Amuc_1099 – Uncharacterized protein, Akkermansia muciniphila

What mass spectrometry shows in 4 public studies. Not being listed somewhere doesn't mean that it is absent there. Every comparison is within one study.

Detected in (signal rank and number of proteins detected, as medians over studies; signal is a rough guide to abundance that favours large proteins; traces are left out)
  cultured cells | rank 210 of 710 (3 studies, 200 to 230)
  feces (Mus musculus with Bacteroides caecimuris with Akkermansia muciniphila) | rank 1900 of 3900 (1 study)

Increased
  added Akkermansia muciniphila vs Bacteroides caecimuris alone, in control mice — feces of gnotobiotic mice colonized with Bacteroides caecimuris — quantified only in wild type, +Akkermansia (n=6)
  added Akkermansia muciniphila vs Bacteroides caecimuris alone, in Hsp60-deleted mice — feces of gnotobiotic mice colonized with Bacteroides caecimuris — quantified only in Hsp60 deletion, +Akkermansia (n=6)